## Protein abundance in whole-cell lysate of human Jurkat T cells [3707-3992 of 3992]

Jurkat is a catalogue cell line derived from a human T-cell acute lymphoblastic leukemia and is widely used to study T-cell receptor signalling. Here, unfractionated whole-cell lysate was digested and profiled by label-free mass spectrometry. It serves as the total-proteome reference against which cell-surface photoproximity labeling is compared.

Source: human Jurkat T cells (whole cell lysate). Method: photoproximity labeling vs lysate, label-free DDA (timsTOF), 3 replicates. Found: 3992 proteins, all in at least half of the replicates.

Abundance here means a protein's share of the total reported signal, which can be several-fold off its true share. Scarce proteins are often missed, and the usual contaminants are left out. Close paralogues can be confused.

- RRP36; 9.7 ppm
- BRCC3; 9.7 ppm
- ANAPC2; 9.7 ppm
- CDCA2; 9.7 ppm
- CDK5RAP2; 9.7 ppm
- NCKIPSD; 9.7 ppm
- TCF3; 9.7 ppm
- CXXC1; 9.7 ppm
- EML3; 9.7 ppm
- EED; 9.7 ppm
- STAM2; 9.6 ppm
- UBE2E3; 9.6 ppm
- CYP20A1; 9.6 ppm
- EIF2B2; 9.6 ppm
- ARHGAP35; 9.5 ppm
- GUSB; 9.5 ppm
- UBE2D4; 9.5 ppm
- ARID4B; 9.5 ppm
- KEAP1; 9.5 ppm
- MLF2; 9.5 ppm
- STRIP1; 9.5 ppm
- KLHDC4; 9.5 ppm
- SMYD3; 9.5 ppm
- ERC2; 9.4 ppm
- SEMA4D; 9.4 ppm
- NARS2; 9.4 ppm
- ING3; 9.4 ppm
- ACOT8; 9.4 ppm
- PLCG2; 9.4 ppm
- QDPR; 9.3 ppm
- BORCS5; 9.3 ppm
- USP20; 9.3 ppm
- NUDT15; 9.3 ppm
- STXBP4; 9.3 ppm
- AKAP10; 9.3 ppm
- PJA2; 9.3 ppm
- TBL2; 9.2 ppm
- STUB1; 9.2 ppm
- SMAD4; 9.2 ppm
- WASHC1; 9.1 ppm
- CCNB2; 9.1 ppm
- RCOR3; 9.1 ppm
- HK3; 9.1 ppm
- UBP1; 9.1 ppm
- XIAP; 9.1 ppm
- TIMM17A; 9.1 ppm
- BEND3; 9 ppm
- AKAP17A; 9 ppm
- CHEK2; 9 ppm
- RPUSD3; 9 ppm
- CHCHD6; 8.9 ppm
- BRK1; 8.9 ppm
- CHST12; 8.9 ppm
- UTRN; 8.9 ppm
- DDX59; 8.9 ppm
- NAA16; 8.8 ppm
- M6PR; 8.8 ppm
- AP2S1; 8.8 ppm
- PCMTD1; 8.8 ppm
- TRAFD1; 8.8 ppm
- CHD5; 8.7 ppm
- FASTKD5; 8.7 ppm
- COQ9; 8.7 ppm
- MOSPD2; 8.7 ppm
- PAXIP1; 8.7 ppm
- STX6; 8.6 ppm
- AKAP11; 8.6 ppm
- ZFYVE19; 8.6 ppm
- PTP4A2; 8.6 ppm
- NARF; 8.5 ppm
- PFKFB2; 8.5 ppm
- KIF1A; 8.5 ppm
- INTS8; 8.4 ppm
- CMC1; 8.4 ppm
- CLSPN; 8.4 ppm
- GALNT4; 8.4 ppm
- ZNF24; 8.4 ppm
- NSMCE1; 8.3 ppm
- SGTB; 8.3 ppm
- ARAF; 8.3 ppm
- CDK13; 8.2 ppm
- CLGN; 8.2 ppm
- PHKB; 8.2 ppm
- RAD51C; 8.2 ppm
- PPP3CB; 8.1 ppm
- PTCD1; 8.1 ppm
- PEX1; 8.1 ppm
- YEATS2; 8 ppm
- ZNF281; 8 ppm
- RANBP6; 8 ppm
- POMK; 8 ppm
- MAP3K20; 8 ppm
- ING4; 8 ppm
- ITSN2; 7.9 ppm
- RGPD2; 7.9 ppm
- ELP4; 7.9 ppm
- KIN; 7.9 ppm
- TOP3A; 7.8 ppm
- RPS6KB2; 7.8 ppm
- ANKMY2; 7.8 ppm
- TMEM209; 7.8 ppm
- RAD17; 7.7 ppm
- TCF7; 7.7 ppm
- ISCA1; 7.7 ppm
- PMS1; 7.6 ppm
- CCDC97; 7.6 ppm
- MAPK8; 7.6 ppm
- FIGNL1; 7.5 ppm
- WRN; 7.5 ppm
- NIBAN2; 7.5 ppm
- HRAS; 7.5 ppm
- WEE1; 7.4 ppm
- TAPT1; 7.4 ppm
- PAPOLA; 7.4 ppm
- FARS2; 7.4 ppm
- TNKS1BP1; 7.3 ppm
- PDK3; 7.3 ppm
- ACYP2; 7.3 ppm
- RABL2B; 7.3 ppm
- IRAG2; 7.3 ppm
- RAB2B; 7.2 ppm
- AAK1; 7.2 ppm
- FAM86B2; 7.2 ppm
- CORO2A; 7.2 ppm
- VAMP4; 7.1 ppm
- SH3GL2; 7.1 ppm
- PRKCQ; 7 ppm
- GTF2IRD2B; 7 ppm
- MPHOSPH8; 7 ppm
- BCL7B; 7 ppm
- ANO6; 7 ppm
- BDH1; 6.9 ppm
- HEATR5B; 6.9 ppm
- ACOX3; 6.9 ppm
- XYLB; 6.9 ppm
- PLS1; 6.8 ppm
- ZNF644; 6.8 ppm
- ORC5; 6.8 ppm
- DUS2; 6.8 ppm
- MAGED1; 6.7 ppm
- WDR7; 6.7 ppm
- UBQLN4; 6.6 ppm
- CUTC; 6.6 ppm
- ZBED1; 6.6 ppm
- NSMCE3; 6.6 ppm
- FBXL18; 6.6 ppm
- FN3KRP; 6.5 ppm
- CAMK1D; 6.5 ppm
- PACS1; 6.5 ppm
- MINK1; 6.5 ppm
- PPP2R2D; 6.4 ppm
- MEPCE; 6.4 ppm
- SRCAP; 6.4 ppm
- SFT2D3; 6.3 ppm
- TRIP11; 6.3 ppm
- PRADC1; 6.2 ppm
- SACS; 6.2 ppm
- LARP1B; 6.2 ppm
- MGME1; 6.2 ppm
- SMARCA1; 6 ppm
- CNOT8; 5.9 ppm
- POTEJ; 5.9 ppm
- TBC1D10C; 5.9 ppm
- CDC20; 5.9 ppm
- FBRS; 5.9 ppm
- AMBRA1; 5.8 ppm
- LIMS2; 5.8 ppm
- MYO16; 5.8 ppm
- NUF2; 5.8 ppm
- WDR73; 5.8 ppm
- PLS3; 5.7 ppm
- AURKA; 5.6 ppm
- TRAPPC1; 5.6 ppm
- MYO9B; 5.6 ppm
- PELI2; 5.6 ppm
- UBAP1; 5.6 ppm
- DICER1; 5.6 ppm
- DNAJB2; 5.5 ppm
- MTMR1; 5.5 ppm
- PRMT9; 5.5 ppm
- RBPJ; 5.5 ppm
- KRT8; 5.4 ppm
- NDC80; 5.4 ppm
- TCF4; 5.4 ppm
- RAP1A; 5.4 ppm
- ATAD3B; 5.4 ppm
- EP300; 5.3 ppm
- KIF18B; 5.3 ppm
- RBM38; 5.3 ppm
- TRAPPC2L; 5.2 ppm
- TARS3; 5.2 ppm
- RBFA; 5.1 ppm
- RAB3GAP2; 5.1 ppm
- RAPGEF6; 5.1 ppm
- ATP2B1; 5 ppm
- DERL1; 4.9 ppm
- CDK11A; 4.8 ppm
- NTHL1; 4.8 ppm
- GLB1; 4.7 ppm
- SCAF4; 4.7 ppm
- DDHD2; 4.7 ppm
- DCAKD; 4.7 ppm
- INTS6L; 4.7 ppm
- TRAM2; 4.7 ppm
- AVEN; 4.7 ppm
- CIZ1; 4.6 ppm
- TRAPPC6A; 4.6 ppm
- TRMT11; 4.5 ppm
- INTS5; 4.4 ppm
- WNK2; 4.4 ppm
- RNPC3; 4.4 ppm
- WDCP; 4.3 ppm
- DHX34; 4.3 ppm
- TRAPPC8; 4.3 ppm
- DOP1B; 4.2 ppm
- IGF2BP2; 4 ppm
- DCAF11; 4 ppm
- PSD4; 4 ppm
- PCNT; 4 ppm
- RAB4B; 4 ppm
- ARL8A; 3.9 ppm
- PPP3CA; 3.9 ppm
- SLMAP; 3.9 ppm
- MADD; 3.9 ppm
- SLC25A40; 3.8 ppm
- TUBB1; 3.8 ppm
- RBM6; 3.8 ppm
- NANP; 3.8 ppm
- WRAP53; 3.7 ppm
- CTAGE1; 3.7 ppm
- CSNK1D; 3.7 ppm
- UVRAG; 3.7 ppm
- HSPA2; 3.7 ppm
- VPS52; 3.7 ppm
- PCDHGB7; 3.6 ppm
- NFYC; 3.6 ppm
- CSNK1E; 3.6 ppm
- OARD1; 3.6 ppm
- EDRF1; 3.5 ppm
- ACY1; 3.5 ppm
- METAP1D; 3.5 ppm
- TUBA3D; 3.5 ppm
- RAB29; 3.3 ppm
- NRAS; 3.3 ppm
- KBTBD4; 3.3 ppm
- ARHGAP26; 3.3 ppm
- PPP4R3B; 3.3 ppm
- SNRPF; 3.2 ppm
- MAP2; 3.2 ppm
- MYH13; 3.2 ppm
- SLFN13; 3.2 ppm
- PIAS2; 3.1 ppm
- HELZ; 3.1 ppm
- SRC; 3.1 ppm
- VPS37B; 3 ppm
- H1-3; 3 ppm
- ANKRD44; 2.9 ppm
- LSG1; 2.9 ppm
- TLE4; 2.9 ppm
- SPTBN2; 2.9 ppm
- DENND10P1; 2.8 ppm
- UFM1; 2.8 ppm
- PAG1; 2.7 ppm
- AKNA; 2.7 ppm
- MASTL; 2.7 ppm
- KANSL2; 2.6 ppm
- VPS13D; 2.6 ppm
- GPN3; 2.6 ppm
- MAN1B1; 2.5 ppm
- PKLR; 2.4 ppm
- DMXL2; 2.4 ppm
- INTS12; 2.3 ppm
- TUBB8; 2.3 ppm
- C11orf68; 2.3 ppm
- CAMK2B; 2.2 ppm
- KIF4B; 2.2 ppm
- TUBB4A; 2 ppm
- CHD2; 2 ppm
- HSPG2; 1.9 ppm
- CAMK2D; 1.9 ppm
- DES; 1.9 ppm
- DDX4; 1.8 ppm
- RECQL4; 1.8 ppm
- CHD6; 1.8 ppm
- GGA2; 1.7 ppm
- RRAGA; 1.4 ppm